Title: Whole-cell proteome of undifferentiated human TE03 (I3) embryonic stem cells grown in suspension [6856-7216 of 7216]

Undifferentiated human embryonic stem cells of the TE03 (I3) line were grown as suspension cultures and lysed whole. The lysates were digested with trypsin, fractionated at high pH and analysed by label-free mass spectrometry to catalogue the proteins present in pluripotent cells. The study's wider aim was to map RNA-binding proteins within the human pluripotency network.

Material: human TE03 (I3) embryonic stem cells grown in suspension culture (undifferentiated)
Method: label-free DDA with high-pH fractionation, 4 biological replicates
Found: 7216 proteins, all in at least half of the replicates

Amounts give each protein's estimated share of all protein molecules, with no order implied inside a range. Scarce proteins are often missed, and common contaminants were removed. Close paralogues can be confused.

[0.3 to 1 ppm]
ABCC11, ATP-binding cassette sub-family C member 11
ABCC5, ATP-binding cassette sub-family C member 5
ABCD1/ABCD2, ATP-binding cassette sub-family D member 1
ABTB2, Ankyrin repeat and BTB/POZ domain-containing protein 2
ADGRL1, Adhesion G protein-coupled receptor L1
AGGF1, Angiogenic factor with G patch and FHA domains 1
AKNA, Microtubule organization protein AKNA
AP3B2, AP-3 complex subunit beta-2
ARHGAP29, Rho GTPase-activating protein 29
ATF6B, Cyclic AMP-dependent transcription factor ATF-6 beta
ATR, Serine/threonine-protein kinase ATR
ATRIP, ATR-interacting protein
ATXN7L3, Ataxin-7-like protein 3
AXL, Tyrosine-protein kinase receptor UFO
BMP7, Bone morphogenetic protein 7
CALCOCO1, Calcium-binding and coiled-coil domain-containing protein 1
CASKIN2/CASKIN1, Caskin-2
CAVIN1, Caveolae-associated protein 1
CCDC77, Coiled-coil domain-containing protein 77
CCDC8, Coiled-coil domain-containing protein 8
CDC25C, M-phase inducer phosphatase 3
CDKL5, Cyclin-dependent kinase-like 5
CENPL, Centromere protein L
CENPP, Centromere protein P
CEP120, Centrosomal protein of 120 kDa
CEP250, Centrosome-associated protein CEP250
CEP350, Centrosome-associated protein 350
CEP68, Centrosomal protein of 68 kDa
COL1A2, Collagen alpha-2(I) chain
COL4A1/COL4A5, Collagen alpha-1(IV) chain
CORO1A, Coronin-1A
CYFIP2, Cytoplasmic FMR1-interacting protein 2
DCAF4, DDB1- and CUL4-associated factor 4
DEF8, Differentially expressed in FDCP 8 homolog
DENND4B, DENN domain-containing protein 4B
DIP2A, Disco-interacting protein 2 homolog A
DLGAP1, Disks large-associated protein 1
DNAH2, Dynein axonemal heavy chain 2
DOP1A, Protein DOP1A
DPP8, Dipeptidyl peptidase 8
DTNB, Dystrobrevin beta
ELMO3, Engulfment and cell motility protein 3
EME1, Structure-specific endonuclease subunit EME1
ENDOD1, Endonuclease domain-containing 1 protein
ERBB3, Receptor tyrosine-protein kinase erbB-3
ERBIN, Erbin
ERO1B, ERO1-like protein beta
ESRP2, Epithelial splicing regulatory protein 2
ETAA1, Ewing's tumor-associated antigen 1
FAAP20, Fanconi anemia core complex-associated protein 20
FAM118A, Protein FAM118A
FAN1, Fanconi-associated nuclease 1
FANCE, Fanconi anemia group E protein
FBXW8, F-box/WD repeat-containing protein 8
FEM1B, Protein fem-1 homolog B
FERRY3, Ferry endosomal RAB5 effector complex subunit 3
FHDC1, FH2 domain-containing protein 1
FKBP7, Peptidyl-prolyl cis-trans isomerase FKBP7
FKBPL, FK506-binding protein-like
FLCN, Folliculin
FMNL3, Formin-like protein 3
FNIP1, Folliculin-interacting protein 1
FOXO3, Forkhead box protein O3
FOXRED2, FAD-dependent oxidoreductase domain-containing protein 2
FRAS1, Extracellular matrix organizing protein FRAS1
FRYL, Protein furry homolog-like
GBX2, Homeobox protein GBX-2
GID4, Glucose-induced degradation protein 4 homolog
GLB1L, Beta-galactosidase-1-like protein
GTF2IRD1, General transcription factor II-I repeat domain-containing protein 1
HIPK2/HIPK1, Homeodomain-interacting protein kinase 2
HSP90AB2P, Putative heat shock protein HSP 90-beta 2
HSPA12A, Heat shock 70 kDa protein 12A
INPP5K, Inositol polyphosphate 5-phosphatase K
IREB2, Iron-responsive element-binding protein 2
JAG1, Protein jagged-1
JAK2, Tyrosine-protein kinase JAK2
JAM3, Junctional adhesion molecule C
JRKL, Jerky protein homolog-like
KAT6A, Histone acetyltransferase KAT6A
KCT2, Keratinocyte-associated transmembrane protein 2
KCTD12, BTB/POZ domain-containing protein KCTD12
KLF16, Krueppel-like factor 16
KLHDC7A, Kelch domain-containing protein 7A
KLHL42, Kelch-like protein 42
LIG4, DNA ligase 4
LRIG2, Leucine-rich repeats and immunoglobulin-like domains protein 2
LRP6, Low-density lipoprotein receptor-related protein 6
LY75, Lymphocyte antigen 75
MAGEA4/MAGEA1/MAGEA8/…, Melanoma-associated antigen 4
MAGI2, Membrane-associated guanylate kinase, WW and PDZ domain-containing protein 2
MAP3K1, Mitogen-activated protein kinase kinase kinase 1
MARF1, Meiosis regulator and mRNA stability factor 1
MAU2, MAU2 chromatid cohesion factor homolog
MCF2, Proto-oncogene DBL
MEGF8, Multiple epidermal growth factor-like domains protein 8
MELTF, Melanotransferrin
MKRN1, E3 ubiquitin-protein ligase makorin-1
MTCL2, Microtubule cross-linking factor 2
MTERF1, Transcription termination factor 1, mitochondrial
MTFR2, Mitochondrial fission regulator 2
MTMR7, Phosphatidylinositol-3-phosphate phosphatase MTMR7
NCOA7, Nuclear receptor coactivator 7
NEK1, Serine/threonine-protein kinase Nek1
NEO1, Neogenin
NHSL1, NHS-like protein 1
NOTCH1, Neurogenic locus notch homolog protein 1
NPHP3, Nephrocystin-3
P4HTM, Transmembrane prolyl 4-hydroxylase
PANK3, Pantothenate kinase 3
PARP14, Protein mono-ADP-ribosyltransferase PARP14
PDLIM4, PDZ and LIM domain protein 4
PDZD8, PDZ domain-containing protein 8
PGAP4, GPI-N-acetylgalactosamine transferase PGAP4
PIAS3, E3 SUMO-protein ligase PIAS3
PIK3AP1, Phosphoinositide 3-kinase adapter protein 1
PIK3CA, Phosphatidylinositol 4,5-bisphosphate 3-kinase catalytic subunit alpha isoform
PIK3CB, Phosphatidylinositol 4,5-bisphosphate 3-kinase catalytic subunit beta isoform
PIK3CD, Phosphatidylinositol 4,5-bisphosphate 3-kinase catalytic subunit delta isoform
PITPNM1, Membrane-associated phosphatidylinositol transfer protein 1
PLXNB1, Plexin-B1
POC5, Centrosomal protein POC5
POLL, DNA polymerase lambda
POMGNT2, Protein O-linked-mannose beta-1,4-N-acetylglucosaminyltransferase 2
PREX1, Phosphatidylinositol 3,4,5-trisphosphate-dependent Rac exchanger 1 protein
PSD3, PH and SEC7 domain-containing protein 3
PTCD2, Pentatricopeptide repeat-containing protein 2, mitochondrial
PTPRJ, Receptor-type tyrosine-protein phosphatase eta
RAB11FIP4, Rab11 family-interacting protein 4
RAB22A, Ras-related protein Rab-22A
RAB29/RAB38/RAB32, Ras-related protein Rab-7L1
RAD51D, DNA repair protein RAD51 homolog 4
RAD54L, DNA repair and recombination protein RAD54-like
RARG, Retinoic acid receptor gamma
RASA3, Ras GTPase-activating protein 3
RASSF3, Ras association domain-containing protein 3
RECQL4, ATP-dependent DNA helicase Q4
REXO1, RNA exonuclease 1 homolog
RGL2, Ral guanine nucleotide dissociation stimulator-like 2
RGP1, RAB6A-GEF complex partner protein 2
RHPN1, Rhophilin-1
RNF14, E3 ubiquitin-protein ligase RNF14
RNF170, E3 ubiquitin-protein ligase RNF170
RNF216, E3 ubiquitin-protein ligase RNF216
ROR2, Tyrosine-protein kinase transmembrane receptor ROR2
SATB1/SATB2, DNA-binding protein SATB1
SCAPER, S phase cyclin A-associated protein in the endoplasmic reticulum
SCLT1, Sodium channel and clathrin linker 1
SEPSECS, O-phosphoseryl-tRNA(Sec) selenium transferase
SKI, Ski oncogene
SLC2A6, Solute carrier family 2, facilitated glucose transporter member 6
SLC35F6/SYTL3, Solute carrier family 35 member F6
SLC7A11, Cystine/glutamate transporter
SLF2, SMC5-SMC6 complex localization factor protein 2
SMPDL3A, Cyclic GMP-AMP phosphodiesterase SMPDL3A
SNAPC1, snRNA-activating protein complex subunit 1
SNX21, Sorting nexin-21
SOAT1, Sterol O-acyltransferase 1
SPRY2, Protein sprouty homolog 2
SRGAP2, SLIT-ROBO Rho GTPase-activating protein 2
STAT5A, Signal transducer and activator of transcription 5A
STK25, Serine/threonine-protein kinase 25
SYNE1, Nesprin-1
SYNJ1, Synaptojanin-1
TAF1/TAF1L, Transcription initiation factor TFIID subunit 1
TBC1D14/TBC1D12, TBC1 domain family member 14
TCIRG1, V-type proton ATPase 116 kDa subunit a 3
TGM2, Protein-glutamine gamma-glutamyltransferase 2
TICRR, Treslin
TMEM131, Transmembrane protein 131
TMEM67, Meckelin
TNFAIP8, Tumor necrosis factor alpha-induced protein 8
TOPORS, E3 ubiquitin-protein ligase Topors
TPRN, Taperin
TRAK1, Trafficking kinesin-binding protein 1
TRPC4AP, Short transient receptor potential channel 4-associated protein
TTC13, Tetratricopeptide repeat protein 13
TTC14, Tetratricopeptide repeat protein 14
TTC39B, Tetratricopeptide repeat protein 39B
TTC7B, Tetratricopeptide repeat protein 7B
TVP23B/TVP23C, Golgi apparatus membrane protein TVP23 homolog B
TXNDC16, Thioredoxin domain-containing protein 16
UBE3B, Ubiquitin-protein ligase E3B
UBN1, Ubinuclein-1
UGT3A2, UDP-glucuronosyltransferase 3A2
USP40, Ubiquitin carboxyl-terminal hydrolase 40
USP51, Ubiquitin carboxyl-terminal hydrolase 51
USP6NL, USP6 N-terminal-like protein
VGLL4, Transcription cofactor vestigial-like protein 4
VPS13D, Intermembrane lipid transfer protein VPS13D
WDR81, WD repeat-containing protein 81
XRCC3, DNA repair protein XRCC3
YOD1, Ubiquitin thioesterase OTU1
ZBTB1, Zinc finger and BTB domain-containing protein 1
ZCCHC7, Zinc finger CCHC domain-containing protein 7
ZFP37, Zinc finger protein 37 homolog
ZFY/ZFX/ZNF711, Zinc finger Y-chromosomal protein
ZFYVE9, Zinc finger FYVE domain-containing protein 9
ZKSCAN4, Zinc finger protein with KRAB and SCAN domains 4
ZNF107, Zinc finger protein 107
ZNF195, Zinc finger protein 195
ZNF277, Zinc finger protein 277
ZNF761, Zinc finger protein 761
ZSCAN21, Zinc finger and SCAN domain-containing protein 21
ZZZ3, ZZ-type zinc finger-containing protein 3

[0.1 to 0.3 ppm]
ADGRL3, Latrophilin-3
ADIPOR1, Adiponectin receptor protein 1
AHNAK2, Protein AHNAK2
ANKRD52, Serine/threonine-protein phosphatase 6 regulatory ankyrin repeat subunit C
APBA3, Amyloid-beta A4 precursor protein-binding family A member 3
APBB2, Amyloid beta precursor protein binding family B member 2
APC, Adenomatous polyposis coli protein
ARHGEF11, Rho guanine nucleotide exchange factor 11
ARMC5, Armadillo repeat-containing protein 5
ARMCX5, Armadillo repeat-containing X-linked protein 5
ASNSD1, Asparagine synthetase domain-containing protein 1
BNC2, Zinc finger protein basonuclin-2
BRCA2, Breast cancer type 2 susceptibility protein
BRIP1, Fanconi anemia group J protein
BRWD1, Bromodomain and WD repeat-containing protein 1
C15orf39, Uncharacterized protein C15orf39
C3, Complement C3
CACNB3, Voltage-dependent L-type calcium channel subunit beta-3
CASZ1, Zinc finger protein castor homolog 1
CBLB, E3 ubiquitin-protein ligase CBL-B
CCDC120, Coiled-coil domain-containing protein 120
CCHCR1, Coiled-coil alpha-helical rod protein 1
CCM2, Cerebral cavernous malformations 2 protein
CDC42BPA, Serine/threonine-protein kinase MRCK alpha
CDC42BPG, Serine/threonine-protein kinase MRCK gamma
CELSR1, Cadherin EGF LAG seven-pass G-type receptor 1
CNNM2, Metal transporter CNNM2
CNTN1, Contactin-1
COL7A1, Collagen alpha-1(VII) chain
CRACD, Capping protein-inhibiting regulator of actin dynamics
CRYBG3, Very large A-kinase anchor protein
CTTNBP2, Cortactin-binding protein 2
DENND5A, DENN domain-containing protein 5A
DIP2C, Disco-interacting protein 2 homolog C
DOCK9/DOCK10, Dedicator of cytokinesis protein 9
DYNC2I1, Cytoplasmic dynein 2 intermediate chain 1
DYNC2I2, Cytoplasmic dynein 2 intermediate chain 2
E4F1, Transcription factor E4F1
EPB41L1, Band 4.1-like protein 1
EPN3, Epsin-3
FAAP100, Fanconi anemia core complex-associated protein 100
FBLN2, Fibulin-2
FIGNL1, Fidgetin-like protein 1
FRMPD3, FERM and PDZ domain-containing protein 3
G2E3, G2/M phase-specific E3 ubiquitin-protein ligase
GPAM, Glycerol-3-phosphate acyltransferase 1, mitochondrial
GPATCH2, G patch domain-containing protein 2
GRAMD4, GRAM domain-containing protein 4
HMGXB3, HMG domain-containing protein 3
HSPBAP1, HSPB1-associated protein 1
HYDIN, Hydrocephalus-inducing protein homolog
IFT140, Intraflagellar transport protein 140 homolog
IFT88, Intraflagellar transport protein 88 homolog
KIAA0586, Protein TALPID3
KIF21B, Kinesin-like protein KIF21B
KLHDC2, Kelch domain-containing protein 2
KMT2C, Histone-lysine N-methyltransferase 2C
LAMC2, Laminin subunit gamma-2
MAN2A2, Alpha-mannosidase 2x
MAP1A, Microtubule-associated protein 1A
MED13L, Mediator of RNA polymerase II transcription subunit 13-like
MFHAS1, Malignant fibrous histiocytoma-amplified sequence 1
MGMT, Methylated-DNA--protein-cysteine methyltransferase
MINK1, Misshapen-like kinase 1
MTTP, Microsomal triglyceride transfer protein large subunit
MX1/MX2, Interferon-induced GTP-binding protein Mx1
MYO9A, Unconventional myosin-IXa
NFX1, Transcriptional repressor NF-X1
OTUD3, OTU domain-containing protein 3
PCDHB2/PCDHB16/PCDHB13/…, Protocadherin beta-2
PCLO, Protein piccolo
PIF1, ATP-dependent DNA helicase PIF1
PIK3C2B, Phosphatidylinositol 4-phosphate 3-kinase C2 domain-containing subunit beta
PLA2G6, 85/88 kDa calcium-independent phospholipase A2
PLCG2, 1-phosphatidylinositol 4,5-bisphosphate phosphodiesterase gamma-2
PLEKHG5, Pleckstrin homology domain-containing family G member 5
PPP1R12B, Protein phosphatase 1 regulatory subunit 12B
RAPGEF2, Rap guanine nucleotide exchange factor 2
RFX7, DNA-binding protein RFX7
RIC1, Guanine nucleotide exchange factor subunit RIC1
RLF, Zinc finger protein Rlf
RTKN2, Rhotekin-2
SECISBP2L, Selenocysteine insertion sequence-binding protein 2-like
SERAC1, Protein SERAC1
SETD1B, Histone-lysine N-methyltransferase SETD1B
SFMBT1, Scm-like with four MBT domains protein 1
SH3PXD2A, SH3 and PX domain-containing protein 2A
SIPA1L2, Signal-induced proliferation-associated 1-like protein 2
SLC9A8, Sodium/hydrogen exchanger 8
SNRNP48, U11/U12 small nuclear ribonucleoprotein 48 kDa protein
SOWAHC, Ankyrin repeat domain-containing protein SOWAHC
TAF4B, Transcription initiation factor TFIID subunit 4B
TAF6L, TAF6-like RNA polymerase II p300/CBP-associated factor-associated factor 65 kDa subunit 6L
TBC1D8, TBC1 domain family member 8
TRAF3, TNF receptor-associated factor 3
TRAF6, TNF receptor-associated factor 6
TRPC6, Short transient receptor potential channel 6
TRPM7, Transient receptor potential cation channel subfamily M member 7
TTC12, Tetratricopeptide repeat protein 12
TTLL4, Tubulin monoglutamylase TTLL4
ULK1, Serine/threonine-protein kinase ULK1
VPS13B, Intermembrane lipid transfer protein VPS13B
WASHC2C, WASH complex subunit 2C
WWC3, Protein WWC3
WWP1, NEDD4-like E3 ubiquitin-protein ligase WWP1
XYLB, Xylulose kinase
XYLT2, Xylosyltransferase 2
ZFHX4, Zinc finger homeobox protein 4
ZKSCAN8, Zinc finger protein with KRAB and SCAN domains 8
ZNF385A, Zinc finger protein 385A
ZNF507, Zinc finger protein 507
ZNF518A, Zinc finger protein 518A
ZNF627, Zinc finger protein 627
ZNF668, Zinc finger protein 668
ZNF678, Zinc finger protein 678
ZNF850, Zinc finger protein 850
ZNF892, Zinc finger protein 892
ZNF91, Zinc finger protein 91
ZXDC, Zinc finger protein ZXDC
ZZEF1, Zinc finger ZZ-type and EF-hand domain-containing protein 1

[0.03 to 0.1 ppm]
ABHD4, (Lyso)-N-acylphosphatidylethanolamine lipase
ANKRD11, Ankyrin repeat domain-containing protein 11
ARMCX4, Armadillo repeat-containing X-linked protein 4
BLTP1, Bridge-like lipid transfer protein family member 1
CABIN1, Calcineurin-binding protein cabin-1
CEP152, Centrosomal protein of 152 kDa
CLCN6, H(+)/Cl(-) exchange transporter 6
DNAH1, Dynein axonemal heavy chain 1
DOCK5, Dedicator of cytokinesis protein 5
EXOC6, Exocyst complex component 6
FBH1, F-box DNA helicase 1
GMIP, GEM-interacting protein
ITGB4, Integrin beta-4
KBTBD8, Kelch repeat and BTB domain-containing protein 8
MED13, Mediator of RNA polymerase II transcription subunit 13
METTL25, Probable methyltransferase-like protein 25
MYO5B, Unconventional myosin-Vb
OBSCN, Obscurin
ODF2, Outer dense fiber protein 2
PANK1, Pantothenate kinase 1
RC3H2, Roquin-2
RNASEL, 2-5A-dependent ribonuclease
SEMA3B, Semaphorin-3B
SIPA1L3, Signal-induced proliferation-associated 1-like protein 3
TBC1D2, TBC1 domain family member 2A
TNRC6A, Trinucleotide repeat-containing gene 6A protein
TSHZ3, Teashirt homolog 3
TTN, Titin
TTYH1, Protein tweety homolog 1
UGGT2, UDP-glucose:glycoprotein glucosyltransferase 2
ZDBF2, DBF4-type zinc finger-containing protein 2

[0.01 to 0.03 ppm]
C4B/C4A, Complement C4-B
GPR180, Integral membrane protein GPR180
LZTS1, Leucine zipper putative tumor suppressor 1
POLQ, DNA polymerase theta
TNFRSF8, Tumor necrosis factor receptor superfamily member 8